Small polar metabolites in mouse spleen after sham surgery (positive-mode LC-MS)

Mice underwent sham abdominal surgery, receiving the same handling, saline and antibiotic as animals given cecal ligation and puncture but without the cecal injury. They were gavaged with drinking water only at 6 and 18 hours. After 24 hours they were perfused with cold PBS to clear blood before the spleen was taken. Semi-polar metabolites were extracted and measured by reversed-phase LC-MS in positive ion mode.

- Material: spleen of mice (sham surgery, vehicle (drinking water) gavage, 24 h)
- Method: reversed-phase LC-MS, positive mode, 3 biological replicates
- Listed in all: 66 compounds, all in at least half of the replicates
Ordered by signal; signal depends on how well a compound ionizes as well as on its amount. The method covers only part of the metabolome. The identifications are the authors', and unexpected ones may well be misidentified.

rank	molecule
1	Spermine or Choline
2	Phosphocholine
3	Carnitine
4	CAR 2:0
5	Betaine
6	Hypoxanthine
7	Phenylalanine or N3,N4-Dimethylarginine
8	Arginine
9	Leucine
10	Creatine
11	Inosine
12	Histidine
13	Proline
14	Ketamine or Methionine
15	5-Methyltryptophan
16	Tryptophan
17	Homoarginine or Cytidine
18	Lysine or Deoxyadenosine
19	Carnosine
20	Phosphoethanolamine
21	2-Amino-4-methylpyrimidine
22	Aspartyl-Phenylalanine
23	Alanine methyl ester
24	5-Methylcytosine
25	Pyroglutamic acid
26	Valylphenylalanine
27	Alanine
28	CAR 3:0
29	Serine
30	Leucylproline
31	CAR 4:0
32	Glycylproline
33	gamma-Glutamylglutamic acid
34	Tiglic acid
35	GABA
36	Serotonin
37	Thiamine
38	Nicotinamide
39	Valine
40	N8-Acetylspermidine
41	Isovalerylcarnitine or 2-Methylbutyroylcarnitine
42	1-Methyladenosine
43	O-Acetylserine
44	N-Acetylglucosamine
45	Trigonelline
46	Glucosamine or Galactosamine
47	gamma-Glutamylcysteine
48	Adenine
49	Cysteine
50	Prolylleucine
51	N-Acetylmannosamine
52	Trimethylamine N-oxide
53	Isoleucine
54	N1-Methyl-2-pyridone-5-carboxamide
55	2-Amino-3-methoxybenzoic acid
56	S-Adenosylmethionine
57	5-Methoxytryptamine
58	Guanidoacetic acid
59	Thymine
60	N-Acetylarginine
61	N-Acetylornithine
62	Riboflavin
63	Methyl isonicotinate
64	Ornithine
65	Anserine or Homocarnosine
66	N-Acetylglutamic acid

Choline-related compounds lead the list: phosphocholine, the ambiguous spermine-or-choline feature, and betaine, together with free carnitine and acetylcarnitine. Hypoxanthine, inosine, creatine and several essential amino acids follow. Some names share a mass with other compounds and are reported as alternatives.